AMP nucleosidase (Amuc_1504), Akkermansia muciniphila

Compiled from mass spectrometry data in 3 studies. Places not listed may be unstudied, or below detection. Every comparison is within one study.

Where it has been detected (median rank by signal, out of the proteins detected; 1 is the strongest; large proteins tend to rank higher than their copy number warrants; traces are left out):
  cultured cells; no. 780 of 1500 (1 study)
  feces (Mus musculus with Bacteroides caecimuris with Akkermansia muciniphila); no. 2500 of 3900 (1 study)

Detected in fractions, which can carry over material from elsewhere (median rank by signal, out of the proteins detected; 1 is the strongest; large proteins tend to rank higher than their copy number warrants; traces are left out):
  cultured cells, extracellular vesicles; no. 310 of 1200 (1 study)

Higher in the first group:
  added Akkermansia muciniphila vs Bacteroides caecimuris alone, in control mice [feces of gnotobiotic mice colonized with Bacteroides caecimuris]: quantified only in wild type, +Akkermansia (n=6)

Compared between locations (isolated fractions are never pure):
  extracellular vesicles vs EV-free supernatant [secreted fractions of Akkermansia muciniphila culture medium]: 2.2-fold higher (n=3)